== Amuc_1673 (Regulatory protein GntR HTH), Akkermansia muciniphila ==

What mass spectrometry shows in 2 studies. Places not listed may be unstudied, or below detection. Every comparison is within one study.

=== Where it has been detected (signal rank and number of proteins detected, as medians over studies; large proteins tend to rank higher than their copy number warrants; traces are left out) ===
- cultured cells	rank 1000 of 1500 (1 study)
- feces (Mus musculus with Bacteroides caecimuris with Akkermansia muciniphila)	rank 2500 of 3900 (1 study)

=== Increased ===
- added Akkermansia muciniphila vs Bacteroides caecimuris alone, in control mice, in feces of gnotobiotic mice colonized with Bacteroides caecimuris: quantified only in wild type, +Akkermansia (n=6)
- added Akkermansia muciniphila vs Bacteroides caecimuris alone, in Hsp60-deleted mice, in feces of gnotobiotic mice colonized with Bacteroides caecimuris: quantified only in Hsp60 deletion, +Akkermansia (n=6)